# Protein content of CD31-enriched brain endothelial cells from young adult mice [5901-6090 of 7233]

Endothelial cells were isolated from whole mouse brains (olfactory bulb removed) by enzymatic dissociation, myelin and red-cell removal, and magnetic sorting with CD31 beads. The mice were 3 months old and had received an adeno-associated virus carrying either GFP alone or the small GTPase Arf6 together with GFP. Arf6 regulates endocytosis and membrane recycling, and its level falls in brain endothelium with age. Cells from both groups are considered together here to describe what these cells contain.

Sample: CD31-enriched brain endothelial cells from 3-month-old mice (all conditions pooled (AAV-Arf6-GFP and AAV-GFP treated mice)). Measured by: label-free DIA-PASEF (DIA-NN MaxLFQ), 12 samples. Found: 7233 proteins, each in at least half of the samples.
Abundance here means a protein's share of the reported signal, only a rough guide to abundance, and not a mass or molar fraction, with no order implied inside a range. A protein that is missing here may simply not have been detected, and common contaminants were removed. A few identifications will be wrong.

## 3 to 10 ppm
- Adam23 Disintegrin and metalloproteinase domain-containing protein 23
- Adam9 Disintegrin and metalloproteinase domain-containing protein 9
- Adap1 ArfGAP with dual PH domains 1
- Adgrg1 Adhesion G-protein coupled receptor G1
- Adgrl2 Adhesion G protein-coupled receptor L2
- Adprm Manganese-dependent ADP-ribose/CDP-alcohol diphosphatase
- Ahi1 Jouberin
- Alox5 Polyunsaturated fatty acid 5-lipoxygenase
- Ankib1 Ankyrin repeat and IBR domain-containing protein 1
- Ap5b1 AP-5 complex subunit beta-1
- Aqp11 Aquaporin-11
- Arid4a AT-rich interactive domain-containing protein 4A
- Arl6ip4 ADP-ribosylation factor-like protein 6-interacting protein 4
- Armh3 Armadillo-like helical domain-containing protein 3
- Atg12 Ubiquitin-like protein ATG12
- Atp10a Phospholipid-transporting ATPase VA
- Atp13a4 Probable cation-transporting ATPase 13A4
- Atxn1 Ataxin-1
- Bccip BRCA2 and CDKN1A-interacting protein
- Bptf Bromodomain PHD finger transcription factor
- Btbd17 BTB/POZ domain-containing protein 17
- C1galt1 Glycoprotein-N-acetylgalactosamine 3-beta-galactosyltransferase 1
- Cacna1f Voltage-dependent L-type calcium channel subunit alpha-1F
- Cadps2 Calcium-dependent secretion activator 2
- Ccdc40 Coiled-coil domain-containing protein 40
- Ccdc85b Coiled-coil domain-containing protein 85B
- Cdc42bpg Serine/threonine-protein kinase MRCK gamma
- Cep164 Centrosomal protein of 164 kDa
- Cic Protein capicua homolog
- Cimap1b Ciliary microtubule associated protein 1B
- Cmbl Carboxymethylenebutenolidase homolog
- Cmss1 Protein CMSS1
- Coq5 2-methoxy-6-polyprenyl-1,4-benzoquinol methylase, mitochondrial
- Coq7 NADPH-dependent 3-demethoxyubiquinone 3-hydroxylase, mitochondrial
- Cracdl Capping protein-inhibiting regulator of actin-like
- Crppa D-ribitol-5-phosphate cytidylyltransferase
- Cspg4 Chondroitin sulfate proteoglycan 4
- Ctdsp1 Carboxy-terminal domain RNA polymerase II polypeptide A small phosphatase 1
- Cxxc1 CXXC-type zinc finger protein 1
- Cyth1 Cytohesin-1
- Dennd5a DENN domain-containing protein 5A
- Dgki Diacylglycerol kinase iota
- Dnajc24 DnaJ homolog subfamily C member 24
- Dnajc5 DnaJ homolog subfamily C member 5
- Dnal1 Dynein axonemal light chain 1
- Dusp22 Dual specificity protein phosphatase 22
- Dvl1 Segment polarity protein dishevelled homolog DVL-1
- Eif1a Eukaryotic translation initiation factor 1A
- Eif2d Eukaryotic translation initiation factor 2D
- Epha2 Ephrin type-A receptor 2
- Exosc1 Exosome complex component CSL4
- Fggy FGGY carbohydrate kinase domain-containing protein
- Flt4 Vascular endothelial growth factor receptor 3
- Gimap5 GTPase IMAP family member 5
- Glmn Glomulin
- Gmeb2 Glucocorticoid modulatory element-binding protein 2
- Gpn1 GPN-loop GTPase 1
- Gria2 Glutamate receptor 2
- Grk6 G protein-coupled receptor kinase 6
- Gtpbp3 5-taurinomethyluridine-[tRNA] synthase subunit GTPB3, mitochondrial
- Ifit2 Interferon-induced protein with tetratricopeptide repeats 2
- Il10rb Interleukin-10 receptor subunit beta
- Ing5 Inhibitor of growth protein 5
- Ip6k1 Inositol hexakisphosphate kinase 1
- Ipo11 Importin-11
- Itga10 Integrin, alpha 10
- Itih5 Inter-alpha-trypsin inhibitor heavy chain H5
- Kcnc1 Voltage-gated potassium channel KCNC1
- Kdm5a Lysine-specific demethylase 5A
- Khdrbs3 KH domain-containing, RNA-binding, signal transduction-associated protein 3
- Kin DNA/RNA-binding protein KIN17
- Klhl5 Kelch-like 5
- Lama4 Laminin subunit alpha-4
- Lbp Lipopolysaccharide-binding protein
- Lyrm7 Complex III assembly factor LYRM7
- Maea E3 ubiquitin-protein transferase MAEA
- Manea Glycoprotein endo-alpha-1,2-mannosidase
- Mapda N6-Methyl-AMP deaminase
- Mbd3 Methyl-CpG-binding domain protein 3
- Med24 Mediator of RNA polymerase II transcription subunit 24
- Mef2d Myocyte-specific enhancer factor 2D
- Mfsd6 Major facilitator superfamily domain-containing protein 6
- Miga2 Mitoguardin 2
- Mlf2 Myeloid leukemia factor 2
- Morc3 MORC family CW-type zinc finger protein 3
- Mrpl2 Large ribosomal subunit protein uL2m
- Mrpl32 Large ribosomal subunit protein bL32m
- Naalad2 N-acetylated-alpha-linked acidic dipeptidase 2
- Naaladl2 N-acetylated alpha-linked acidic dipeptidase-like 2
- Nat8f4 N-acetyltransferase 8 (GCN5-related) family member 4
- Nbeal2 Neurobeachin-like protein 2
- Nemf Ribosome quality control complex subunit NEMF
- Nfia Nuclear factor 1 A-type
- Nfxl1 Nuclear transcription factor, X-box-binding-like 1
- Nphp1 Nephrocystin-1
- Nsmce2 E3 SUMO-protein ligase NSE2
- ODAD3 Outer dynein arm-docking complex subunit 3
- Ormdl2 ORM1-like protein 2
- Osbpl10 Oxysterol-binding protein-related protein 10
- P4ha2 Prolyl 4-hydroxylase subunit alpha-2
- Papss2 Bifunctional 3'-phosphoadenosine 5'-phosphosulfate synthase 2
- Pdf Peptide deformylase, mitochondrial
- Pgap4 GPI-N-acetylgalactosamine transferase PGAP4
- Phf1 PHD finger protein 1
- Phka2 Phosphorylase b kinase regulatory subunit alpha, liver isoform
- Pign GPI ethanolamine phosphate transferase 1
- Pkig cAMP-dependent protein kinase inhibitor gamma
- Plbd1 Phospholipase B-like 1
- Plekhg5 Pleckstrin homology domain-containing family G member 5
- Plxna4 Plexin-A4
- Pnp2 Purine nucleoside phosphorylase
- Polr2l DNA-directed RNA polymerases I, II, and III subunit RPABC5
- Polr3c DNA-directed RNA polymerase III subunit RPC3
- Ppbp Chemokine subfamily B Cys-X-Cys
- Ppcdc Phosphopantothenoylcysteine decarboxylase
- Ppp1r14a Protein phosphatase 1 regulatory subunit 14A
- Prpf40b Pre-mRNA-processing factor 40 homolog B
- Ptp4a1 Protein tyrosine phosphatase type IVA 1
- Pus1 Pseudouridylate synthase 1 homolog
- Pwwp3a PWWP domain-containing DNA repair factor 3A
- Pxmp2 Peroxisomal membrane protein 2
- Pzp Pregnancy zone protein
- Rab39b Ras-related protein Rab-39B
- Rab3d Ras-related protein Rab-3D
- Rcbtb1 RCC1 and BTB domain-containing protein 1
- Rcl1 RNA 3'-terminal phosphate cyclase-like protein
- Rftn2 Raftlin-2
- Rmnd5a E3 ubiquitin-protein ligase RMND5A
- Rnf126 E3 ubiquitin-protein ligase RNF126
- Rpl7l1 Large ribosomal subunit protein uL30-like 1
- Rsf1 Remodeling and spacing factor 1
- Ryr2 Ryanodine receptor 2
- S100a6 Protein S100-A6
- Saraf Store-operated calcium entry-associated regulatory factor
- Sbno1 Protein strawberry notch homolog 1
- Sec14l1 SEC14-like protein 1
- Seh1l Nucleoporin SEH1
- Sema3b Semaphorin-3B
- Sephs2 Selenide, water dikinase 2
- Sesn1 Sestrin-1
- Sgpp1 Sphingosine-1-phosphate phosphatase 1
- Shpk Sedoheptulokinase
- Shprh E3 ubiquitin-protein ligase SHPRH
- Smad1/Smad5 Mothers against decapentaplegic homolog 1
- Smg1 Serine/threonine-protein kinase SMG1
- Smim12 Small integral membrane protein 12
- Smndc1 Survival of motor neuron-related-splicing factor 30
- Smug1 Single-strand selective monofunctional uracil DNA glycosylase
- Snx7 Sorting nexin-7
- Srpk1 SRSF protein kinase 1
- Stab1 Stabilin-1
- Stx2 Syntaxin-2
- Stxbp4 Syntaxin-binding protein 4
- Sugp1 SURP and G-patch domain-containing protein 1
- SWISS-PROT:P12763
- Tbc1d20 TBC1 domain family member 20
- Tbxas1 Thromboxane-A synthase
- Tecpr2 Tectonin beta-propeller repeat-containing 2
- Tekt1 Tektin-1
- Tm7sf2 Delta(14)-sterol reductase TM7SF2
- Tmem102 Transmembrane protein 102
- Tmem237 Transmembrane protein 237
- Tmem53 Transmembrane protein 53
- Tor2a Torsin-2A
- Tox4 TOX high mobility group box family member 4
- TREMBL:Q9TRI1
- Trim65 E3 ubiquitin-protein ligase TRIM65
- Tspan33 Tetraspanin-33
- Tstd3 Thiosulfate sulfurtransferase/rhodanese-like domain-containing protein 3
- Tulp3 Tubby-related protein 3
- Txlna Alpha-taxilin
- Ube2g2 Ubiquitin-conjugating enzyme E2 G2
- Ube2r2 Ubiquitin-conjugating enzyme E2 R2
- Ubxn10 UBX domain-containing protein 10
- Uevld Ubiquitin-conjugating enzyme E2 variant 3
- Unc13b Protein unc-13 homolog B
- Urb2 URB2 ribosome biogenesis 2 homolog (S. cerevisiae)
- Urgcp Up-regulator of cell proliferation
- Usp40 Ubiquitin carboxyl-terminal hydrolase 40
- Usp48 Ubiquitin carboxyl-terminal hydrolase 48
- Vldlr Very low-density lipoprotein receptor
- Vma12 Vacuolar ATPase assembly protein VMA12
- Vps37a Vacuolar protein sorting-associated protein 37A
- Wdpcp WD repeat-containing and planar cell polarity effector protein fritz homolog
- Wdr33 pre-mRNA 3' end processing protein WDR33
- Xpc DNA repair protein complementing XP-C cells homolog
- Yipf6 Protein YIPF6
- Zdhhc13 Palmitoyltransferase ZDHHC13
- Zfyve21 Zinc finger FYVE domain-containing protein 21
- Zmynd11 Zinc finger MYND domain-containing protein 11